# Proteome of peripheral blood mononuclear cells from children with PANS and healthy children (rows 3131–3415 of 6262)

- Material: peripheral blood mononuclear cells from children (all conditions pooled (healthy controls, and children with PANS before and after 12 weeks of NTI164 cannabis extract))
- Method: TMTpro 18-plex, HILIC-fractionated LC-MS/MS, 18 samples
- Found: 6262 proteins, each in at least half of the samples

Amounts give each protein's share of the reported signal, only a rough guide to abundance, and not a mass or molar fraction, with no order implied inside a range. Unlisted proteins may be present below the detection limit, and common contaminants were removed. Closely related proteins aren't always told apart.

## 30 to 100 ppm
gene	name
ACTL6A	Actin-like protein 6A
AFG2A	ATPase family gene 2 protein homolog A
ALCAM	CD166 antigen
ALDH1B1	Aldehyde dehydrogenase X, mitochondrial
ALOX5AP	Arachidonate 5-lipoxygenase-activating protein
ANKHD1	Ankyrin repeat and KH domain-containing protein 1
ANP32E	Acidic leucine-rich nuclear phosphoprotein 32 family member E
AOAH	Acyloxyacyl hydrolase
AP1G2	AP-1 complex subunit gamma-like 2
AP2S1	AP-2 complex subunit sigma
AP4E1	AP-4 complex subunit epsilon-1
APOA2	Apolipoprotein A-II
ARB2A	Cotranscriptional regulator ARB2A
ARG1	Arginase-1
ARID1B	AT-rich interactive domain-containing protein 1B
ARID4A	AT-rich interactive domain-containing protein 4A
ATAD1	Outer mitochondrial transmembrane helix translocase
ATG4B	Cysteine protease ATG4B
ATG5	Autophagy protein 5
ATP2B1	Plasma membrane calcium-transporting ATPase 1
ATP5ME	ATP synthase F(0) complex subunit e, mitochondrial
ATP6V1D	V-type proton ATPase subunit D
AZGP1	Zinc-alpha-2-glycoprotein
BAX	Apoptosis regulator BAX
BCL2L13	Bcl-2-like protein 13
BCS1L	Mitochondrial chaperone BCS1
BOLA2	BolA-like protein 2
BRD2	Bromodomain-containing protein 2
BRIX1	Ribosome biogenesis protein BRX1 homolog
BTAF1	TATA-binding protein-associated factor 172
C2orf88	Small membrane A-kinase anchor protein
CCM2	Cerebral cavernous malformations 2 protein
CCNK	Cyclin-K
CD163	Scavenger receptor cysteine-rich type 1 protein M130
CD33	Myeloid cell surface antigen CD33
CD3D	T-cell surface glycoprotein CD3 delta chain
CDK12	Cyclin-dependent kinase 12
CDK6	Cyclin-dependent kinase 6
CEP131	Centrosomal protein of 131 kDa
CETN2	Centrin-2
CLCN7	H(+)/Cl(-) exchange transporter 7
CLPX	ATP-dependent clpX-like chaperone, mitochondrial
CMPK2	UMP-CMP kinase 2, mitochondrial
CNOT2	CCR4-NOT transcription complex subunit 2
COG4	Conserved oligomeric Golgi complex subunit 4
COPS6	COP9 signalosome complex subunit 6
COQ5	2-methoxy-6-polyprenyl-1,4-benzoquinol methylase, mitochondrial
COX7B	Cytochrome c oxidase subunit 7B, mitochondrial
COX7C	Cytochrome c oxidase subunit 7C, mitochondrial
CPOX	Oxygen-dependent coproporphyrinogen-III oxidase, mitochondrial
CRYL1	Lambda-crystallin homolog
CRYZL1	Quinone oxidoreductase-like protein 1
CSNK1A1	Casein kinase I isoform alpha
CSTF1	Cleavage stimulation factor subunit 1
CSTF2	Cleavage stimulation factor subunit 2
CTNND1	Catenin delta-1
CYB5R4	Cytochrome b5 reductase 4
DAZAP1	DAZ-associated protein 1
DCAF7	DDB1- and CUL4-associated factor 7
DHRS7B	Dehydrogenase/reductase SDR family member 7B
DIP2B	Disco-interacting protein 2 homolog B
DLGAP4	Disks large-associated protein 4
DMAP1	DNA methyltransferase 1-associated protein 1
DMXL1	DmX-like protein 1
DNMBP	Dynamin-binding protein
DNTTIP1	Deoxynucleotidyltransferase terminal-interacting protein 1
DNTTIP2	Deoxynucleotidyltransferase terminal-interacting protein 2
DOCK7	Dedicator of cytokinesis protein 7
DPF2	Zinc finger protein ubi-d4
DUSP23	Dual specificity protein phosphatase 23
ECI1	Enoyl-CoA delta isomerase 1, mitochondrial
EIF2B2	Translation initiation factor eIF2B subunit beta
EIF2B5	Translation initiation factor eIF2B subunit epsilon
EIF4E2	Eukaryotic translation initiation factor 4E type 2
ELOC	Elongin-C
ELP3	Elongator complex protein 3
EMC8	ER membrane protein complex subunit 8
EMG1	Ribosomal RNA small subunit methyltransferase NEP1
ENGASE	Cytosolic endo-beta-N-acetylglucosaminidase
EP400	E1A-binding protein p400
ERGIC3	Endoplasmic reticulum-Golgi intermediate compartment protein 3
ERH	Enhancer of rudimentary homolog
ERLEC1	Endoplasmic reticulum lectin 1
EXOC3L4	Exocyst complex component 3-like protein 4
EXOC6B	Exocyst complex component 6B
EXOSC7	Exosome complex component RRP42
F2	Prothrombin
FASTKD5	FAST kinase domain-containing protein 5, mitochondrial
FAU	Ubiquitin-like FUBI-ribosomal protein eS30 fusion protein
FBLL1	RNA 2'-O-methyltransferase FBLL1
FDXR	NADPH:adrenodoxin oxidoreductase, mitochondrial
FERRY3	Ferry endosomal RAB5 effector complex subunit 3
FSTL1	Follistatin-related protein 1
GAS2L1	GAS2-like protein 1
GATAD2B	Transcriptional repressor p66-beta
GCC1	GRIP and coiled-coil domain-containing protein 1
GGA1	ADP-ribosylation factor-binding protein GGA1
GGPS1	Geranylgeranyl pyrophosphate synthase
GIMAP2	GTPase IMAP family member 2
GLCE	D-glucuronyl C5-epimerase
GM2A	Ganglioside GM2 activator
GMFG	Glia maturation factor gamma
GNPAT	Dihydroxyacetone phosphate acyltransferase
GTF2F1	General transcription factor IIF subunit 1
GYG1	Glycogenin-1
GZMK	Granzyme K
GZMM	Granzyme M
H1-1	Histone H1.1
HAT1	Histone acetyltransferase type B catalytic subunit
HPF1	Histone PARylation factor 1
IDI1	Isopentenyl-diphosphate Delta-isomerase 1
IFT25	Intraflagellar transport protein 25 homolog
IKZF3	Zinc finger protein Aiolos
ILVBL	2-hydroxyacyl-CoA lyase 2
IMP3	U3 small nucleolar ribonucleoprotein protein IMP3
INPP5K	Inositol polyphosphate 5-phosphatase K
INTS1	Integrator complex subunit 1
IRGQ	Immunity-related GTPase family Q protein
ISY1	Pre-mRNA-splicing factor ISY1 homolog
ITGAV	Integrin alpha-V
ITPA	Inosine triphosphate pyrophosphatase
ITPRIP	Inositol 1,4,5-trisphosphate receptor-interacting protein
JAK3	Tyrosine-protein kinase JAK3
KAT7	Histone acetyltransferase KAT7
KSR1	Kinase suppressor of Ras 1
LARP7	La-related protein 7
LCN2	Neutrophil gelatinase-associated lipocalin
LEMD2	LEM domain-containing protein 2
LGALS9	Galectin-9
LILRB3	Leukocyte immunoglobulin like receptor B3
LPCAT2	Lysophosphatidylcholine acyltransferase 2
LRPAP1	Alpha-2-macroglobulin receptor-associated protein
LRRC32	Transforming growth factor beta activator LRRC32
LSM2	U6 snRNA-associated Sm-like protein LSm2
LUC7L	Putative RNA-binding protein Luc7-like 1
MACO1	Macoilin
MAP2K6	Dual specificity mitogen-activated protein kinase kinase 6
MBP	Myelin basic protein
MCFD2	Multiple coagulation factor deficiency protein 2
MCRIP1	Mapk-regulated corepressor-interacting protein 1
ME1	NADP-dependent malic enzyme
MEFV	Pyrin
METTL13	eEF1A lysine and N-terminal methyltransferase
MGAT5	Alpha-1,6-mannosylglycoprotein 6-beta-N-acetylglucosaminyltransferase A
MGLL	Monoglyceride lipase
MGMT	Methylated-DNA--protein-cysteine methyltransferase
MLYCD	Malonyl-CoA decarboxylase, mitochondrial
MMS19	MMS19 nucleotide excision repair protein homolog
MRPL11	Large ribosomal subunit protein uL11m
MRPL30	Large ribosomal subunit protein uL30m
MRPL39	Large ribosomal subunit protein mL39
MRPL45	Large ribosomal subunit protein mL45
MRPS27	Small ribosomal subunit protein mS27
MRRF	Ribosome-recycling factor, mitochondrial
MTMR14	Phosphatidylinositol-3,5-bisphosphate 3-phosphatase MTMR14
MVD	Diphosphomevalonate decarboxylase
MYH10	Myosin-10
MYL10	Myosin light chain 10
NADK	NAD kinase
NBN	Nibrin
NCKIPSD	NCK-interacting protein with SH3 domain
NDRG1	Protein NDRG1
NDUFA6	NADH dehydrogenase [ubiquinone] 1 alpha subcomplex subunit 6
NDUFA8	NADH dehydrogenase [ubiquinone] 1 alpha subcomplex subunit 8
NDUFB11	NADH dehydrogenase [ubiquinone] 1 beta subcomplex subunit 11, mitochondrial
NDUFB8	NADH dehydrogenase [ubiquinone] 1 beta subcomplex subunit 8, mitochondrial
NDUFS5	NADH dehydrogenase [ubiquinone] iron-sulfur protein 5
NFS1	Cysteine desulfurase
NFU1	NFU1 iron-sulfur cluster scaffold homolog, mitochondrial
NIT1	Deaminated glutathione amidase
NOL7	U3 small nucleolar RNA-associated protein NOL7
NPEPL1	Probable aminopeptidase NPEPL1
NSUN5	28S rRNA (cytosine-C(5))-methyltransferase
NUMB	Protein numb homolog
OSBPL2	Oxysterol-binding protein-related protein 2
OXSM	3-oxoacyl-[acyl-carrier-protein] synthase, mitochondrial
P2RX1	P2X purinoceptor 1
PAFAH1B3	Platelet-activating factor acetylhydrolase IB subunit alpha1
PAK1	Serine/threonine-protein kinase PAK 1
PALM2AKAP2	PALM2-AKAP2 fusion protein
PAPSS2	Bifunctional 3'-phosphoadenosine 5'-phosphosulfate synthase 2
PCF11	Pre-mRNA cleavage complex 2 protein Pcf11
PCID2	PCI domain-containing protein 2
PCIF1	mRNA (2'-O-methyladenosine-N(6)-)-methyltransferase
PFDN1	Prefoldin subunit 1
PFDN6	Prefoldin subunit 6
PGM3	Phosphoacetylglucosamine mutase
PHYKPL	5-phosphohydroxy-L-lysine phospho-lyase
PIGT	GPI-anchor transamidase component PIGT
PITPNM1	Membrane-associated phosphatidylinositol transfer protein 1
PKLR	Pyruvate kinase PKLR
PLCL2	Inactive phospholipase C-like protein 2
PLEKHA1	Pleckstrin homology domain-containing family A member 1
PNKD	Probable thioesterase PNKD
POLE3	DNA polymerase epsilon subunit 3
PRNP	Major prion protein
PRPF39	Pre-mRNA-processing factor 39
PRXL2B	Prostamide/prostaglandin F synthase
PSMB5	Proteasome subunit beta type-5
PSME3	Proteasome activator complex subunit 3
PSME4	Proteasome activator complex subunit 4
PTCD3	Small ribosomal subunit protein mS39
PTEN	Phosphatidylinositol 3,4,5-trisphosphate 3-phosphatase and dual-specificity protein phosphatase PTEN
PTP4A2/PTP4A1	Protein tyrosine phosphatase type IVA 2
PTPN18	Tyrosine-protein phosphatase non-receptor type 18
QNG1	Queuosine 5'-phosphate N-glycosylase/hydrolase
QSOX1	Sulfhydryl oxidase 1
RAB33A	Ras-related protein Rab-33A
RAB6B	Ras-related protein Rab-6B
RABL3	Rab-like protein 3
RALBP1	RalA-binding protein 1
RARRES2	Retinoic acid receptor responder protein 2
RBPJ	Recombining binding protein suppressor of hairless
RBPMS2	RNA-binding protein with multiple splicing 2
RCC1	Regulator of chromosome condensation
RFC5	Replication factor C subunit 5
RIPOR3	RIPOR family member 3
RNASEL	2-5A-dependent ribonuclease
RRP1B	Ribosomal RNA processing protein 1 homolog B
RTN4IP1	NAD(P)H oxidoreductase RTN4IP1, mitochondrial
RUNX3	Runt-related transcription factor 3
SCRN3	Secernin-3
SDF2L1	Stromal cell-derived factor 2-like protein 1
SEMA4A	Semaphorin-4A
SERPIND1	Heparin cofactor 2
SERPING1	Plasma protease C1 inhibitor
SHFL	Shiftless antiviral inhibitor of ribosomal frameshifting protein
SHMT1	Serine hydroxymethyltransferase, cytosolic
SHPK	Sedoheptulokinase
SIRT5	NAD-dependent protein deacylase sirtuin-5, mitochondrial
SLC12A6	Solute carrier family 12 member 6
SLC27A1	Long-chain fatty acid transport protein 1
SLC2A1	Solute carrier family 2, facilitated glucose transporter member 1
SLC44A1	Choline transporter-like protein 1
SLC4A2	Anion exchange protein 2
SLC9A1	Sodium/hydrogen exchanger 1
SLIRP	SRA stem-loop-interacting RNA-binding protein, mitochondrial
SMG1	Serine/threonine-protein kinase SMG1
SNX30	Sorting nexin-30
SORT1	Sortilin
SPG7	Mitochondrial inner membrane m-AAA protease component paraplegin
SPI1	Transcription factor PU.1
SSH3	Protein phosphatase Slingshot homolog 3
STEAP3	Metalloreductase STEAP3
SUSD1	Sushi domain-containing protein 1
TASOR	Protein TASOR
TBC1D24	TBC1 domain family member 24
TBL3	Transducin beta-like protein 3
TCF7	Transcription factor 7
TESC	Calcineurin B homologous protein 3
TMEM33	Transmembrane protein 33
TMF1	TATA element modulatory factor
TNFAIP8L2	Tumor necrosis factor alpha-induced protein 8-like protein 2
TOMM40	Mitochondrial import receptor subunit TOM40 homolog
TOR1A	Torsin-1A
TRAPPC1	Trafficking protein particle complex subunit 1
TRAPPC12	Trafficking protein particle complex subunit 12
TRB/TRBC2	T cell receptor beta chain MC.7.G5
TRIM38	E3 ubiquitin-protein ligase TRIM38
TRIM5	Tripartite motif-containing protein 5
TRIP13	Pachytene checkpoint protein 2 homolog
TSFM	Elongation factor Ts, mitochondrial
TSPAN14	Tetraspanin-14
TXN2	Thioredoxin, mitochondrial
TXNDC17	Thioredoxin domain-containing protein 17
UBE2A	Ubiquitin-conjugating enzyme E2 A
UBE2D3	Ubiquitin-conjugating enzyme E2 D3
UBR2	E3 ubiquitin-protein ligase UBR2
UGDH	UDP-glucose 6-dehydrogenase
UIMC1	BRCA1-A complex subunit RAP80
UQCR10	Cytochrome b-c1 complex subunit 9
UROD	Uroporphyrinogen decarboxylase
USP19	Ubiquitin carboxyl-terminal hydrolase 19
UTP18	U3 small nucleolar RNA-associated protein 18 homolog
UTP20	Small subunit processome component 20 homolog
UXS1	UDP-glucuronic acid decarboxylase 1
VPS37A	Vacuolar protein sorting-associated protein 37A
VPS52	Vacuolar protein sorting-associated protein 52 homolog
WASH3P/WASH2P/WASHC1	Putative WAS protein family homolog 3
WDR89	WD repeat-containing protein 89
XPO4	Exportin-4
YTHDC2	3'-5' RNA helicase YTHDC2
ZMYND8	MYND-type zinc finger-containing chromatin reader ZMYND8
ZNF326	DBIRD complex subunit ZNF326
ZNF384	Zinc finger protein 384